SKI3 Tetratricopeptide repeat protein SKI3, Arabidopsis thaliana

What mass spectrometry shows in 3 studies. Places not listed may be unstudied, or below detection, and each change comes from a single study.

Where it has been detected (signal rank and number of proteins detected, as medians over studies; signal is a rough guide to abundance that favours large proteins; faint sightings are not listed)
  embryo	rank 520 of 1900 (1 study)

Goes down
  seeds of Arabidopsis thaliana accession Cvi-0; imbibed (48 h) vs after-ripened seeds, monosomal fraction: 2.1× (n=3)
  Arabidopsis thaliana plants; nitrogen starvation vs control with nitrogen, in atg5 knockout: 2.1× (n=4)
  Arabidopsis thaliana plants; nitrogen starvation vs control with nitrogen, in atg7 knockout: 2× (n=4)
  Arabidopsis thaliana plants; nitrogen starvation vs control with nitrogen, in atg8 nine-gene mutant: 2.4× (n=4)